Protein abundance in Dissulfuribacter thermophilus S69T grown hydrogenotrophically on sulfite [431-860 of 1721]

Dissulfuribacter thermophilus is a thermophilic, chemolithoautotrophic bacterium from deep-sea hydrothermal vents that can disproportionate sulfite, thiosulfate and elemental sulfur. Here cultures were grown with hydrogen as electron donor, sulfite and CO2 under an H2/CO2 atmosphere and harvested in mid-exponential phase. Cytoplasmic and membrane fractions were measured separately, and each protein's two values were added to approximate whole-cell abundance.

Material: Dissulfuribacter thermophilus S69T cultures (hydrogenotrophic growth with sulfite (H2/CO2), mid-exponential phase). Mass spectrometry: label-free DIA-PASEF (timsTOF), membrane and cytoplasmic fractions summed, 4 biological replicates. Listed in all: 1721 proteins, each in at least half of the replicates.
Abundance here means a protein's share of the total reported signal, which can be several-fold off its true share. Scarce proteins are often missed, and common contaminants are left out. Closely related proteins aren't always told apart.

rank,gene name,protein name,share (%)
431,DBT_1313,Phosphate-selective porin O and P,0.03
432,DBT_1923,"HAD family hydrolase, a",0.03
433,DBT_0007,Uncharacterized protein,0.03
434,DBT_0240,Membrane fusion protein biotin-lipoyl like domain-containing protein,0.03
435,DBT_1949,UbiD family decarboxylase associated with menaquinone via futalosine,0.029
436,aroB,3-dehydroquinate synthase,0.029
437,DBT_2307,UPF0047 protein Bsu YugU,0.029
438,DBT_1195,"Peptidase, M16 family",0.029
439,DBT_2232,Threonine synthase,0.028
440,DBT_0151,Homoserine dehydrogenase,0.028
441,trpD,Anthranilate phosphoribosyltransferase,0.028
442,DBT_0612,UspA domain-containing protein,0.028
443,DBT_0616,Transmembrane protein co-occuring with sulfite exporter TauE/SafE,0.028
444,DBT_0303,protein-glutamate O-methyltransferase,0.028
445,DBT_1612,TPR domain protein,0.028
446,DBT_0872,"Formate dehydrogenase, alpha subunit",0.028
447,DBT_0367,Universal stress protein,0.028
448,coaBC,Coenzyme A biosynthesis bifunctional protein CoaBC,0.028
449,DBT_1399,ABC transporter substrate-binding protein,0.028
450,DBT_2409,Membrane-bound lytic murein transglycosylase D,0.028
451,DBT_0339,Lipoprotein,0.027
452,queF,NADPH-dependent 7-cyano-7-deazaguanine reductase,0.027
453,DBT_0837,"Electron transfer flavoprotein, alpha subunit",0.027
454,DBT_0368,"tRNA nucleotidyltransferase, A-adding",0.027
455,DBT_0717,Pyridoxal phosphate homeostasis protein,0.027
456,DBT_0793,Acetyl-CoA synthase corrinoid activation protein,0.027
457,DBT_0011,Bifunctional homocysteine S-methyltransferase/methylenetetrahydrofolate reductase,0.027
458,DBT_0931,Iron-sulfur cluster assembly ATPase protein SufC,0.027
459,DBT_2134,Lipoprotein SmpA/OmlA domain-containing protein,0.027
460,speE,Polyamine aminopropyltransferase,0.027
461,DBT_0353,Class III cytochrome C family protein,0.027
462,DBT_0957,"Phosphoenolpyruvate carboxylase, archaeal",0.027
463,pyrD,Dihydroorotate dehydrogenase,0.027
464,gatA,Glutamyl-tRNA(Gln) amidotransferase subunit A,0.026
465,DBT_2239,Indolepyruvate oxidoreductase subunit IorB,0.026
466,DBT_0858,UDP-glucose 6-dehydrogenase,0.026
467,DBT_2142,MotA/TolQ/ExbB proton channel family protein,0.026
468,map,Methionine aminopeptidase,0.026
469,glyS,Glycine--tRNA ligase beta subunit,0.026
470,argH,Argininosuccinate lyase,0.026
471,fabH,Beta-ketoacyl-[acyl-carrier-protein] synthase III,0.026
472,DBT_1351,Coproporphyrinogen III oxidase,0.026
473,DBT_0039,Chaperone protein DnaK,0.026
474,DBT_0833,Ribose 5-phosphate isomerase B,0.026
475,DBT_0083,Flagellar hook protein FlgE,0.026
476,hisD,Histidinol dehydrogenase,0.026
477,ribBA,Riboflavin biosynthesis protein RibBA,0.026
478,DBT_2078,Uncharacterized protein,0.026
479,DBT_2173,"Glycosyl transferase, family 2",0.025
480,DBT_1386,DNA-binding protein HU-beta,0.025
481,DBT_2043,Aminoglycoside phosphotransferase domain-containing protein,0.025
482,DBT_0234,Nucleotide sugar epimerase,0.025
483,DBT_2205,Uncharacterized protein,0.025
484,DBT_0882,"Methyl-viologen-reducing hydrogenase, delta subunit",0.025
485,DBT_0485,Ferrous iron transport protein B,0.024
486,der,GTPase Der,0.024
487,proC,Pyrroline-5-carboxylate reductase,0.024
488,DBT_2111,Twitching motility protein PilT,0.024
489,DBT_2144,Menaquinone via futalosine step 2,0.024
490,DBT_2195,"Lysine 2,3-aminomutase",0.024
491,gpmI,"2,3-bisphosphoglycerate-independent phosphoglycerate mutase",0.024
492,DBT_0297,Aminopeptidase,0.024
493,DBT_0838,"Electron transfer flavoprotein, beta subunit",0.024
494,DBT_1199,Phosphoesterase,0.024
495,DBT_1402,Protein kinase G tetratricopeptide repeat containing domain-containing protein,0.023
496,DBT_1400,SH3 domain protein,0.023
497,pyrE,Orotate phosphoribosyltransferase,0.023
498,cysS,Cysteine--tRNA ligase,0.023
499,DBT_0403,YkgJ family cysteine cluster protein,0.023
500,DBT_2002,Uncharacterized protein,0.023
501,DBT_1295,DUF5320 domain-containing protein,0.023
502,DBT_0631,dITP/XTP pyrophosphatase,0.023
503,clpP,ATP-dependent Clp protease proteolytic subunit,0.023
504,DBT_1219,Flagellar motor rotation protein MotB,0.023
505,carA,Carbamoyl phosphate synthase small chain,0.023
506,DBT_0625,2-keto-3-deoxy-D-arabino-heptulosonate-7-phosphate synthase I beta,0.023
507,DBT_0222,SPOR domain-containing protein,0.022
508,DBT_1766,Survival protein SurA (Peptidyl-prolyl cis-trans isomerase SurA),0.022
509,DBT_1977,UDP-N-acetylglucosamine 2-epimerase,0.022
510,mtnA,Methylthioribose-1-phosphate isomerase,0.022
511,DBT_1220,PilZ domain-containing protein,0.022
512,DBT_0239,"Outer membrane protein, RND efflux system",0.022
513,DBT_1430,Uncharacterized protein,0.022
514,DBT_1877,3'-to-5' exoribonuclease RNase R,0.022
515,DBT_1417,DUF1015 domain-containing protein,0.022
516,DBT_1688,"Putative regulatory protein, FmdB family",0.022
517,DBT_1495,"Fatty acid degradation regulator YsiA, TetR family",0.022
518,DBT_0670,Signal peptidase I,0.022
519,DBT_0663,Type IV pilus biogenesis protein PilQ,0.022
520,secE,Protein translocase subunit SecE,0.021
521,rpe,Ribulose-phosphate 3-epimerase,0.021
522,DBT_1179,ATP-dependent Clp protease ATP-binding subunit ClpX,0.021
523,leuD,3-isopropylmalate dehydratase small subunit,0.021
524,DBT_1995,Capsule polysaccharide export protein,0.021
525,gmk,Guanylate kinase,0.021
526,gatB,Aspartyl/glutamyl-tRNA(Asn/Gln) amidotransferase subunit B,0.021
527,DBT_0733,"Outer membrane protein Imp, required for envelope biogenesis",0.021
528,DBT_2004,TolB protein,0.021
529,DBT_0848,Peptidase T,0.021
530,purM,Phosphoribosylformylglycinamidine cyclo-ligase,0.021
531,plsX,Phosphate acyltransferase,0.021
532,pyrC,Dihydroorotase,0.021
533,DBT_1721,Phosphate transport ATP-binding protein PstB,0.02
534,DBT_0706,Cell division protein ZapB,0.02
535,DBT_1008,Diguanylate cyclase (GGDEF domain) with PAS/PAC sensor,0.02
536,trpE,Anthranilate synthase component 1,0.02
537,glmM,Phosphoglucosamine mutase,0.02
538,DBT_1492,Methyltransferase,0.02
539,DBT_0242,Acriflavin resistance protein,0.02
540,DBT_1944,Desulfoferrodoxin,0.02
541,DBT_0576,HAD-superfamily hydrolase-like protein,0.02
542,DBT_1045,NADH-dependent butanol dehydrogenase,0.02
543,DBT_0563,"dTDP-glucose 4,6-dehydratase",0.019
544,miaB,tRNA-2-methylthio-N(6)-dimethylallyladenosine synthase,0.019
545,rsfS,Ribosomal silencing factor RsfS,0.019
546,DBT_0650,Oligopeptide transport ATP-binding protein OppD,0.019
547,DBT_0013,DUF948 domain-containing protein,0.019
548,prfA,Peptide chain release factor 1,0.019
549,DBT_0566,Methyl-accepting chemotaxis protein,0.019
550,aroA,3-phosphoshikimate 1-carboxyvinyltransferase,0.019
551,DBT_1355,"Transcriptional regulator, LysR family",0.019
552,DBT_0324,DUF4405 domain-containing protein,0.019
553,DBT_1354,Radical SAM domain heme biosynthesis protein,0.019
554,DBT_0080,Uncharacterized protein,0.019
555,DBT_1645,Energy conserving hydrogenase Eha associated protein (Protein R),0.019
556,DBT_1416,RNA polymerase sigma factor,0.019
557,DBT_1658,Calcineurin-like phosphoesterase domain-containing protein,0.019
558,DBT_0142,[NiFe] hydrogenase metallocenter assembly protein HypD,0.019
559,era,GTPase Era,0.019
560,DBT_2336,Proline-rich protein,0.019
561,DBT_0071,LSU m5C1962 methyltransferase RlmI,0.019
562,napA,Nitrate reductase,0.019
563,DBT_0200,inositol-phosphate phosphatase,0.019
564,DBT_2465,S-layer protein,0.019
565,DBT_0539,Glucose-1-phosphate adenylyltransferase,0.019
566,DBT_0978,Sulphur transport domain-containing protein,0.019
567,hisC,Histidinol-phosphate aminotransferase,0.019
568,DBT_1615,VCBS repeat-containing protein,0.018
569,DBT_0619,histidine kinase,0.018
570,DBT_1523,Protein YicC,0.018
571,DBT_2367,Response regulator of zinc sigma-54-dependent two-component system,0.018
572,DBT_1058,Phosphate transport system regulatory protein PhoU,0.018
573,DBT_0302,histidine kinase,0.018
574,DBT_0215,non-specific serine/threonine protein kinase,0.018
575,DBT_1419,Diguanylate cyclase/phosphodiesterase (GGDEF & EAL domains) with PAS/PAC sensor(S),0.018
576,DBT_0606,"2-oxoglutarate oxidoreductase, beta subunit",0.018
577,DBT_0765,Putative Co/Zn/Cd efflux system membrane fusion protein,0.018
578,DBT_0585,Phosphate-binding protein,0.018
579,DBT_1700,"UDP-2,3-diacylglucosamine pyrophosphatase",0.018
580,DBT_1945,Ferritin,0.018
581,DBT_1218,Flagellar motor rotation protein MotA,0.018
582,dnaJ,Chaperone protein DnaJ,0.018
583,DBT_0640,Mobile element protein,0.018
584,DBT_1319,4Fe-4S dicluster domain protein,0.018
585,argJ,Arginine biosynthesis bifunctional protein ArgJ,0.018
586,DBT_2362,"Molybdopterin oxydoreductase, iron-sulfur subunit B",0.017
587,DBT_0614,Response regulator receiver protein,0.017
588,uppP,Undecaprenyl-diphosphatase,0.017
589,DBT_0807,Sulfotransferase domain-containing protein,0.017
590,DBT_0034,CO dehydrogenase accessory protein CooC (Nickel insertion),0.017
591,DBT_1124,DnaK-related protein,0.017
592,flgH,Flagellar L-ring protein,0.017
593,DBT_1998,BNR repeat domain protein,0.017
594,DBT_2360,Oligoendopeptidase F,0.017
595,topA,DNA topoisomerase 1,0.017
596,DBT_2074,Methyl-accepting chemotaxis protein,0.017
597,argD,Acetylornithine aminotransferase,0.017
598,DBT_0159,Glutamate--UDP-2-acetamido-2-deoxy-D-ribohex-3-uluronic acid aminotransferase (PLP cofactor),0.017
599,DBT_1920,Thioredoxin family protein,0.017
600,pyrB,Aspartate carbamoyltransferase,0.017
601,DBT_1305,CoB--CoM heterodisulfide reductase subunit A,0.017
602,DBT_1974,BioF2-like acetyltransferase domain-containing protein,0.016
603,DBT_1167,Cytochrome c domain-containing protein,0.016
604,hisG,ATP phosphoribosyltransferase,0.016
605,smpB,SsrA-binding protein,0.016
606,rimP,Ribosome maturation factor RimP,0.016
607,dxs,1-deoxy-D-xylulose-5-phosphate synthase,0.016
608,DBT_2099,"Pyruvate,phosphate dikinase",0.016
609,DBT_1868,UPF0210 protein DBT_1868,0.016
610,DBT_2110,Twitching motility protein PilT,0.016
611,DBT_2090,OstA family protein,0.016
612,DBT_1010,Hydroxymethylpyrimidine phosphate kinase ThiD,0.016
613,DBT_0292,Putative metal-dependent phosphoesterases (PHP family),0.016
614,DBT_1310,Dinitrogenase iron-molybdenum cofactor biosynthesis protein,0.016
615,gmd,"GDP-mannose 4,6-dehydratase",0.016
616,nusG,Transcription termination/antitermination protein NusG,0.016
617,DBT_2199,Branched-chain-amino-acid aminotransferase,0.016
618,DBT_0066,NodB homology domain-containing protein,0.015
619,DBT_2444,Bacillosamine/Legionaminic acid biosynthesis aminotransferase PglE,0.015
620,DBT_0618,Type IV fimbriae expression regulatory protein PilR,0.015
621,obg,GTPase Obg,0.015
622,hemC,Porphobilinogen deaminase,0.015
623,DBT_1055,Molybdopterin biosynthesis protein MoeA,0.015
624,DBT_0600,tRNA-t(6)A37 methylthiotransferase,0.015
625,DBT_2291,AsmA protein,0.015
626,thiG,Thiazole synthase,0.015
627,dapF,Diaminopimelate epimerase,0.015
628,DBT_2342,Glycosyltransferase,0.015
629,DBT_1819,Putative secreted protein associated with spyDAC,0.015
630,DBT_0667,Type IV pilus biogenesis protein PilN,0.015
631,DBT_2138,"TolB protein, periplasmic protein",0.015
632,murI,Glutamate racemase,0.015
633,DBT_2185,Polymerase/histidinol phosphatase N-terminal domain-containing protein,0.015
634,DBT_1103,Conjugal transfer protein TraB,0.015
635,DBT_0317,Methylated DNA-protein cysteine methyltransferase,0.015
636,DBT_0921,Selenocysteine-specific elongation factor,0.015
637,DBT_0177,Selenium metabolism protein YedF,0.015
638,DBT_1126,3'-to-5' exoribonuclease RNase R,0.015
639,DBT_1269,DUF4340 domain-containing protein,0.015
640,DBT_0152,Putative homoserine kinase,0.015
641,DBT_1736,Branched-chain amino acid transport ATP-binding protein LivG,0.015
642,DBT_1654,2-keto-3-deoxy-D-arabino-heptulosonate-7-phosphate synthase I beta,0.014
643,cbiA,"Cobyrinate a,c-diamide synthase",0.014
644,fcl,GDP-L-fucose synthase,0.014
645,DBT_2052,Integration host factor subunit alpha,0.014
646,nadD,Probable nicotinate-nucleotide adenylyltransferase,0.014
647,DBT_0178,23S rRNA (2-N-methyl-G2445)-methyltransferase RlmL,0.014
648,trpC,Indole-3-glycerol phosphate synthase,0.014
649,thi4,Thiamine thiazole synthase,0.014
650,DBT_2103,Protein-export membrane protein SecG,0.014
651,DBT_1626,Type IV fimbriae expression regulatory protein PilR,0.014
652,DBT_0192,tRNA (5-methylaminomethyl-2-thiouridylate)-methyltransferase,0.014
653,DBT_1450,"Decaheme-associated outer membrane protein, MtrB/PioB family",0.014
654,DBT_2023,CRISPR-associated protein Cas7/Cst2/DevR,0.014
655,DBT_0910,Flagellar hook-associated protein FlgL,0.014
656,DBT_1911,Cytochrome bd ubiquinol oxidase subunit II,0.014
657,DBT_1695,Diguanylate cyclase/phosphodiesterase (GGDEF & EAL domains) with PAS/PAC sensor(S),0.014
658,nadE,Glutamine-dependent NAD(+) synthetase,0.014
659,DBT_1638,ATP-dependent RNA helicase RhlB,0.014
660,DBT_2296,Type IV fimbrial biogenesis protein PilW,0.014
661,DBT_1165,Methyl-accepting chemotaxis protein,0.014
662,DBT_1898,UDP-glucose 4-epimerase,0.014
663,pyrH,Uridylate kinase,0.014
664,DBT_1937,NADH-quinone oxidoreductase subunit,0.014
665,DBT_1616,ATP-grasp domain-containing protein,0.014
666,DBT_0635,Molybdenum cofactor biosynthesis protein MoaB,0.014
667,DBT_2179,Phenylacetate-coenzyme A ligase,0.014
668,DBT_0652,Thioredoxin reductase,0.013
669,DBT_0542,Kef-type K+ transport systems (NAD-binding component fused to domain related to exopolyphosphatase),0.013
670,DBT_1056,Formylmethanofuran dehydrogenase subunit E,0.013
671,dxr,1-deoxy-D-xylulose 5-phosphate reductoisomerase,0.013
672,DBT_2107,UTP--glucose-1-phosphate uridylyltransferase,0.013
673,DBT_1268,Gliding motility protein GldF,0.013
674,DBT_2072,histidine kinase,0.013
675,DBT_0330,Response regulator receiver protein,0.013
676,cysC,Adenylyl-sulfate kinase,0.013
677,DBT_1028,TonB-dependent receptor,0.013
678,DBT_1473,"Pyrimidine ABC transporter, substrate-binding component",0.013
679,DBT_2463,histidine kinase,0.013
680,DBT_2039,Ribosomal RNA adenine dimethylase domain protein,0.013
681,DBT_1016,DUF1104 domain-containing protein,0.013
682,DBT_0884,"Heterodisulfide reductase, subunit A/methylviologen reducing hydrogenase, subunit delta",0.013
683,DBT_1561,Chloride channel protein,0.013
684,DBT_0819,Glucosamine-1-phosphate N-acetyltransferase,0.013
685,DBT_0501,Zinc metalloprotease,0.013
686,DBT_1624,PilZ domain-containing protein,0.013
687,DBT_1201,YlxP-like protein,0.013
688,DBT_2117,DUF1566 domain-containing protein,0.013
689,DBT_0088,Galactose-1-phosphate uridylyltransferase,0.013
690,DBT_1328,"Methyl-viologen-reducing hydrogenase, ubunit alpha",0.013
691,DBT_1595,Methionine ABC transporter ATP-binding protein,0.013
692,DBT_1023,Type I restriction enzyme R protein N-terminal domain-containing protein,0.013
693,DBT_1404,Type 1 glutamine amidotransferase,0.013
694,DBT_1997,Uncharacterized protein,0.013
695,DBT_0344,Periplasmic divalent cation tolerance protein CutA,0.013
696,flgI,Flagellar P-ring protein,0.013
697,DBT_0463,Uncharacterized protein,0.013
698,DBT_2355,Multimodular transpeptidase-transglycosylase,0.013
699,DBT_1326,Methyl-viologen-reducing hydrogenase subunit gamma,0.012
700,DBT_1046,Ysc84 actin-binding domain-containing protein,0.012
701,DBT_0523,Peptidase family M23/M37,0.012
702,DBT_1887,Ribonuclease G,0.012
703,ffh,Signal recognition particle protein,0.012
704,mreB,Cell shape-determining protein MreB,0.012
705,DBT_2306,histidine kinase,0.012
706,DBT_1590,UDP-glucose dehydrogenase,0.012
707,DBT_0881,"CoB--CoM heterodisulfide reductase, iron-sulfur subunit C",0.012
708,DBT_1297,Methyltransferase TM1293,0.012
709,DBT_1356,Acetyl-CoA synthase corrinoid activation protein,0.012
710,DBT_1600,"dTDP-4-dehydrorhamnose 3,5-epimerase",0.012
711,aroC,Chorismate synthase,0.012
712,DBT_1097,5'-deoxynucleotidase,0.012
713,glmS,Glutamine--fructose-6-phosphate aminotransferase [isomerizing],0.012
714,DBT_1839,Fido domain-containing protein,0.012
715,DBT_1441,DNA polymerase III beta subunit,0.012
716,DBT_1301,Uncharacterized protein,0.012
717,DBT_1796,"Type II secretory pathway, pullulanase PulA",0.012
718,DBT_0153,4-hydroxybenzoyl-CoA thioesterase family active site,0.012
719,DBT_0814,Oligosaccharyltransferase PglB,0.012
720,DBT_0475,"RND efflux system, membrane fusion protein CmeA",0.012
721,aroE,Shikimate dehydrogenase (NADP(+)),0.012
722,DBT_0351,"Transcriptional regulator containing PAS, AAA-type ATPase, and DNA-binding Fis domains",0.012
723,DBT_0925,Exoribonuclease YhaM,0.012
724,DBT_0128,Type II secretion system core protein G,0.012
725,DBT_2442,D-glycero-D-manno-heptose 1-phosphate guanosyltransferase,0.012
726,DBT_0263,Uncharacterized protein,0.012
727,DBT_0664,Type IV pilus biogenesis protein PilP,0.012
728,argB,Acetylglutamate kinase,0.012
729,DBT_1120,"Trehalose synthase, nucleoside diphosphate glucose dependent",0.012
730,DBT_0327,histidine kinase,0.012
731,DBT_0719,Putative deoxyribonuclease YcfH,0.012
732,DBT_2229,Ribulose-5-phosphate 4-epimerase,0.012
733,ftsA,Cell division protein FtsA,0.012
734,DBT_2120,Putative Acetyl-CoA synthetase (ADP-forming) alpha and beta chains,0.012
735,DBT_0248,1-acyl-sn-glycerol-3-phosphate acyltransferase,0.011
736,DBT_1580,"Type IV fimbrial assembly, ATPase PilB",0.011
737,DBT_1077,TonB-dependent receptor,0.011
738,DBT_1913,Glycosyltransferase,0.011
739,DBT_2040,starch synthase,0.011
740,DBT_0293,"Oligopeptide ABC transporter, periplasmic oligopeptide-binding protein OppA",0.011
741,DBT_1170,HD domain protein,0.011
742,DBT_0668,Type IV pilus biogenesis protein PilM,0.011
743,DBT_1642,UPF0173 metal-dependent hydrolase DBT_1642,0.011
744,DBT_0918,Uncharacterized protein,0.011
745,rlpA,Probable endolytic peptidoglycan transglycosylase RlpA,0.011
746,acpP,Acyl carrier protein,0.011
747,DBT_1141,ATPase,0.011
748,DBT_0737,Replicative DNA helicase,0.011
749,DBT_1675,Flagellar M-ring protein,0.011
750,gpsA,Glycerol-3-phosphate dehydrogenase,0.011
751,hflX,GTPase HflX,0.011
752,DBT_1408,phosphoribosylglycinamide formyltransferase 1,0.011
753,pyrF,Orotidine 5'-phosphate decarboxylase,0.011
754,DBT_2158,Outer membrane component of tripartite multidrug resistance system,0.011
755,hisI,Phosphoribosyl-AMP cyclohydrolase,0.011
756,DBT_1574,Type II/III secretion system secretin-like domain-containing protein,0.011
757,DBT_1833,Phage repressor,0.011
758,DBT_0143,[NiFe] hydrogenase metallocenter assembly protein HypE,0.011
759,DBT_0731,Membrane metalloprotease,0.011
760,DBT_1455,"Vitamin B12 ABC transporter, permease component BtuC",0.011
761,DBT_0653,Thioredoxin,0.011
762,DBT_1526,23S rRNA (Guanosine-2'-O-)-methyltransferase rlmB,0.011
763,DBT_0465,Multi-heme cytochrome,0.011
764,DBT_1394,ATP-dependent Clp protease ATP-binding subunit ClpA,0.011
765,DBT_1720,Phosphate transport system permease protein PstA,0.011
766,DBT_0362,nicotinate-nucleotide diphosphorylase (carboxylating),0.011
767,DBT_2325,Uncharacterized protein,0.011
768,mutS,DNA mismatch repair protein MutS,0.011
769,DBT_2161,Membrane protein,0.011
770,pyrR,Bifunctional protein PyrR,0.011
771,DBT_1685,histidine kinase,0.011
772,lepA,Elongation factor 4,0.011
773,DBT_1661,Diguanylate cyclase DosC,0.01
774,DBT_1259,C_GCAxxG_C_C family protein,0.01
775,DBT_1592,Small-conductance mechanosensitive channel,0.01
776,DBT_0134,CoB--CoM heterodisulfide reductase subunit A fused to methylviologen reducing hydrogenase subunit delta,0.01
777,DBT_2231,DnaJ-class molecular chaperone CbpA,0.01
778,DBT_1378,YkgJ family cysteine cluster protein,0.01
779,DBT_2284,Response regulator of zinc sigma-54-dependent two-component system,0.01
780,DBT_1916,Ferrous iron transport protein A,0.01
781,DBT_1152,Putative DNA methylase,0.01
782,rlmE,Ribosomal RNA large subunit methyltransferase E,0.01
783,panB,3-methyl-2-oxobutanoate hydroxymethyltransferase,0.01
784,DBT_1869,Glycine cleavage system transcriptional antiactivator GcvR,0.01
785,DBT_0764,Cobalt-zinc-cadmium resistance protein CzcA/CusA,0.01
786,DBT_1840,Swt1-like HEPN domain-containing protein,0.01
787,DBT_1425,Uncharacterized protein,0.01
788,DBT_0565,DNA double-strand break repair Rad50 ATPase,0.01
789,rtcB,tRNA-splicing ligase RtcB,0.01
790,ispG,4-hydroxy-3-methylbut-2-en-1-yl diphosphate synthase (flavodoxin),0.01
791,DBT_2289,Potassium channel domain-containing protein,0.01
792,DBT_1147,TIGR04255 family protein,0.01
793,DBT_0069,N-acetylmuramoyl-L-alanine amidase,0.01
794,DBT_0077,IPT/TIG domain-containing protein,0.01
795,DBT_0101,Arabinose 5-phosphate isomerase,0.01
796,DBT_0032,Malonyl CoA-acyl carrier protein transacylase,0.01
797,DBT_0081,Uncharacterized protein,0.01
798,DBT_1594,ABC transporter permease,0.01
799,DBT_0777,Putative radical SAM protein YgiQ,0.0099
800,DBT_2311,DNA polymerase III subunit alpha,0.0099
801,DBT_1694,Cupin type-2 domain-containing protein,0.0099
802,pfkA,ATP-dependent 6-phosphofructokinase,0.0099
803,DBT_2408,Lipoprotein,0.0098
804,rsmG,Ribosomal RNA small subunit methyltransferase G,0.0097
805,DBT_1395,Glycogen phosphorylase,0.0097
806,DBT_1729,histidine kinase,0.0097
807,DBT_0110,"HAD-superfamily hydrolase, subfamily IA, variant 1",0.0097
808,DBT_2275,DUF1318 domain-containing protein,0.0097
809,DBT_1759,Acetoacetate metabolism regulatory protein AtoC,0.0097
810,DBT_2155,Multidrug resistance protein,0.0096
811,DBT_1578,General secretion pathway protein A,0.0096
812,DBT_1174,Uncharacterized protein,0.0096
813,DBT_1192,Twin-arginine translocation protein TatB,0.0096
814,DBT_0547,Flagellar protein FliL,0.0096
815,mqnE,Aminodeoxyfutalosine synthase,0.0096
816,DBT_2371,Nitroreductase family protein,0.0095
817,DBT_1267,"ABC-type multidrug transport system, ATPase component",0.0095
818,ftsY,Signal recognition particle receptor FtsY,0.0094
819,DBT_1518,Lipid A export ATP-binding/permease protein MsbA,0.0094
820,DBT_2203,LysR family transcriptional regulator YeiE,0.0094
821,DBT_2212,"Type I secretion membrane fusion protein, HlyD family",0.0093
822,DBT_0831,dCMP deaminase,0.0093
823,DBT_1403,RNA polymerase sigma factor,0.0093
824,DBT_0265,Nif-specific regulatory protein,0.0093
825,DBT_0424,DUF499 domain-containing protein,0.0093
826,DBT_1041,Cell shape-determining protein MreC,0.0092
827,DBT_1312,MinD superfamily P-loop ATPase containing an inserted ferredoxin domain,0.0092
828,DBT_0755,CinA-like protein,0.0091
829,DBT_0987,Tyrosine-protein kinase Wzc,0.0091
830,DBT_0613,UspA domain-containing protein,0.0091
831,mqnC,Cyclic dehypoxanthine futalosine synthase,0.0091
832,DBT_1780,Glycosyltransferase,0.009
833,DBT_2128,Arsenical-resistance protein ACR3,0.009
834,DBT_2180,Branched-chain amino acid transport ATP-binding protein LivF,0.009
835,DBT_1785,acetate--CoA ligase,0.009
836,ispH,4-hydroxy-3-methylbut-2-enyl diphosphate reductase,0.0089
837,DBT_1875,acylphosphatase,0.0089
838,DBT_1230,Dihydroorotate dehydrogenase electron transfer subunit,0.0089
839,DBT_1222,Radical SAM family uncharacterized protein,0.0088
840,cheB,Protein-glutamate methylesterase/protein-glutamine glutaminase,0.0088
841,DBT_0149,Uncharacterized protein,0.0088
842,DBT_1861,Nitric oxide reductase activation protein NorD,0.0087
843,DBT_0276,N-methylhydantoinase A,0.0087
844,DBT_0096,UDP-glucuronate decarboxylase,0.0087
845,mnmE,tRNA modification GTPase MnmE,0.0087
846,DBT_0082,Uncharacterized protein,0.0087
847,DBT_1650,"Anthranilate synthase, amidotransferase component",0.0087
848,DBT_2318,Two-component response regulator,0.0086
849,DBT_0070,mannose-1-phosphate guanylyltransferase,0.0086
850,mnmG,tRNA uridine 5-carboxymethylaminomethyl modification enzyme MnmG,0.0085
851,DBT_2308,Membrane-bound lytic murein transglycosylase B,0.0085
852,DBT_0483,Rhomboid family serine protease,0.0085
853,DBT_0761,Cysteine desulfurase,0.0085
854,DBT_0985,Capsular polysaccharide synthesis enzyme CpsB,0.0085
855,DBT_0675,Peptidyl-prolyl cis-trans isomerase,0.0085
856,DBT_0325,Radical SAM protein,0.0085
857,DBT_0656,Uncharacterized protein,0.0085
858,DBT_1344,Phosphoglycolate phosphatase,0.0085
859,DBT_2294,Type IV pilus biogenesis protein PilE,0.0085
860,DBT_1798,histidine kinase,0.0085